== Golga7b, Golgin A7 family, member B, Rattus norvegicus [F1M362] ==

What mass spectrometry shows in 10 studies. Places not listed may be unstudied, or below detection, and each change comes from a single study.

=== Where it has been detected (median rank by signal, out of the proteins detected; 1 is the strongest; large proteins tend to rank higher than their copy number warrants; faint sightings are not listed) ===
  cerebellum molecular layer | #1500 of 5100 (1 study)
  cerebral cortex | #1800 of 3900 (1 study)
  nucleus accumbens | #2400 of 5900 (2 studies, 2300 to 2400)
  medial prefrontal cortex | #2100 of 4500 (1 study)
  cerebellar white matter | #2400 of 4900 (1 study)
  hippocampus | #3400 of 8000 (3 studies, 2900 to 4400)
  frontal cortex | #3300 of 6700 (1 study)
  medial amygdala | #3000 of 4500 (1 study)
  INS-1E cells | #5700 of 10000 (1 study)

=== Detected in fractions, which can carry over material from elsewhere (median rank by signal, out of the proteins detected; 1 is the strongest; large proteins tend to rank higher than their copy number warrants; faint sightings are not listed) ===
  INS-1E cells, nucleus | #2400 of 9300 (1 study)

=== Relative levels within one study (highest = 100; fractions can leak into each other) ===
  fractions of INS-1E cells: nucleus 100, membranes 22, whole 21, cytoplasm 3

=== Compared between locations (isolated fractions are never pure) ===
  Rattus norvegicus INS-1E cells | nucleus vs total lysate | 4.6-fold higher (n=3)